Beta-hexosaminidase (HEXB), Callithrix jacchus

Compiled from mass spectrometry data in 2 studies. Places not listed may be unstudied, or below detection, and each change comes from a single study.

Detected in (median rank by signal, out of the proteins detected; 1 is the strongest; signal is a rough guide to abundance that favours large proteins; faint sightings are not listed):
• testis | rank 1400 of 2500 (1 study)
• testicular peritubular cells | rank 1400 of 2200 (1 study)

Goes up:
• bleomycin (25 µg/ml, 24 h, analysed after 10 days) vs DMSO vehicle, in immortalized marmoset testicular peritubular cells (iMKTPC) in culture: 2.5× (n=4)